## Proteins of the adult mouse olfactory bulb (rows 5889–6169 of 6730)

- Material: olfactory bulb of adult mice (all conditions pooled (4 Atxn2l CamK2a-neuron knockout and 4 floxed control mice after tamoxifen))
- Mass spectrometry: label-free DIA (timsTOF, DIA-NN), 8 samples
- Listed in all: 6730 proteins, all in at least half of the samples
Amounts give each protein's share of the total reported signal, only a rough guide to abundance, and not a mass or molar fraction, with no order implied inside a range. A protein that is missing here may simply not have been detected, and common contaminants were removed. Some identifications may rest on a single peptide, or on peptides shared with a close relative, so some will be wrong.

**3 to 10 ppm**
- AAGAB
- ABCB5
- ABCC1
- ABCG1
- ABHD17C
- ACAD10
- ACSS3
- ACVR1B
- ADCY6
- AHCTF1
- AMZ2
- ANKRD34C
- ANTXR1
- AP3S2
- AP4M1
- AP4S1
- ARL6IP4
- ARMCX2
- ASB13
- ASCC3
- ATF2
- ATG14
- ATN1
- ATP11A
- ATP11C
- ATP2A3
- AXIN1
- AXL
- B9D1
- BAIAP2L1
- BANP
- BRPF1
- C2orf49
- C7orf25
- CABLES1
- CAMK1G
- CANT1
- ccdc136 – Coiled-coil domain containing 136a from Sparus aurata
- CCNH
- CCP110
- CDH9
- CHCHD7
- CHDH
- CHUK
- CIBAR1
- CLOCK
- CNEP1R1
- COBL
- COMMD7
- COQ10A
- CORO2A
- CSNK1G2
- DCP2
- DCTPP1
- DCUN1D2
- DCUN1D3
- DDX20
- DDX24
- DGKQ
- DHFR2
- DHX35
- DNAAF10
- DNPEP
- DNTTIP2
- DPH5
- DRP2
- DYSF
- ECEL1
- EIF2AK4
- EMC8
- EMG1
- ENOX1
- EP300
- EPHA6
- EPS8L2
- ESRRA
- ETFRF1
- FAM114A1 – Protein NOXP20 from Pipra filicauda
- FAM118B – Protein FAM118B from Vicugna pacos
- FAM3A
- FAM89B
- FBLIM1
- FBXL18
- FBXO45
- FOXP1
- FZD2
- GAA
- GABPB1
- GALNT18
- GBA1
- GEMIN5
- GLRB
- GLYCTK
- GPR37
- GPX5
- GREM1
- GRK6
- GSG1L
- HAT1
- HCFC2
- HELZ
- HIRA
- IER3IP1
- IFT20
- IFT27
- IGFBP7
- IMP3
- INPP5D
- INTS14
- INTS2
- INTS5
- ITGB1BP1
- JUN
- KANK1
- KANK2
- KCNC2
- KCTD6
- KDM2A
- KDM3B
- KHDC4
- KLHDC8B
- KLHL36
- KLHL5
- KLHL9
- KMT2A
- LAMTOR4
- LIN37
- LPIN1
- LRP6
- LRRC1
- LURAP1
- M6PR
- MAN1A2
- MAST4
- MAU2
- MED25
- MED4
- MEST
- MIGA1
- MLIP
- MME
- MON1A
- MOSPD1
- MPHOSPH8
- MRC1
- MRPL9
- MRPS10
- MTFMT
- MYO10
- NAF1
- NAP1L5
- NELFA
- NEU1
- NFRKB
- NGB
- NHLRC2
- NKAIN1
- NMD3
- NRG3
- NUBP1
- NUP160
- NUP88
- NXN
- NYAP1
- ODF2
- OSBPL7
- OTUD5
- PAN3
- PAPOLA
- PARP12
- PCF11
- PCNX1
- PEG3
- PEX3
- PHF21A
- PLCXD2
- PLEK
- PLEKHM2
- PMCH
- PNO1
- POGLUT1
- POLR3A
- POLR3B
- POMGNT1
- POSTN
- POU3F3
- PPOX
- PPP1R3G
- PRDM10
- PRKCH
- PRKCQ
- PRMT3
- PTPN2
- PUS7L
- RAB34
- RAD50
- RAP1B
- RAPGEF3
- RASIP1
- RBM19
- RBMS3
- RGL1
- RIOX1
- RNF149
- RNF213
- RNF41
- RNGTT
- RRP9
- SAP130
- SCAF1
- SCD
- SCRN2
- SDC3
- SENP7
- SETD1A
- SEZ6
- SF3B5
- SH2B2
- SH3BP4
- SH3PXD2B
- SHPRH
- SLC17A8
- SLC23A2
- SLIT2
- SMAD3
- SMARCA1
- SMARCAD1
- SORCS1
- SPAG1
- SPATA5
- SRBD1
- ST3GAL4
- ST7
- ST8SIA3
- STK16
- STXBP4
- SYK
- TAF12
- TAF13
- TAF6L
- TBC1D25
- TEAD1
- TESK1
- TFB1M
- TFDP1
- THBS1
- THOC6
- TIMM17B
- TLE1
- TMEM143 – Transmembrane protein 143 isoform X2 from Erinaceus europaeus
- Tmem222 – TM222 protein from Larus smithsonianus
- TNFRSF21
- TOR1AIP1
- TPST1
- TRIR
- TSNAX
- TTC39B
- TTLL7
- TUSC2
- TXNL4B
- UBE2E1
- UBR5
- UNC5D
- USP45
- USP6NL
- WAPL
- WDR81
- WNT5A
- XIAP
- XRCC4
- XRCC6
- YRDC
- ZC3H11A
- ZC3HC1
- ZFP37
- ZFR2
- ZFYVE26
- ZNF48
- ZNF668
- ZNF687
- ZNF771